Sus scrofa Mothers against decapentaplegic homolog (SMAD5)

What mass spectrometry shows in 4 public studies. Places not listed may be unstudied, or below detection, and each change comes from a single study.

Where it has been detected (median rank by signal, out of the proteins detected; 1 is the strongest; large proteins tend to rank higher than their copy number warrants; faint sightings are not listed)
* granulosa cells	rank 2200 of 4300 (1 study)
* lung	rank 3100 of 6100 (1 study)
* right ventricle	rank 3400 of 5000 (1 study)
* left ventricle	rank 3500 of 5000 (1 study)
* pancreas	rank 4300 of 6900 (1 study)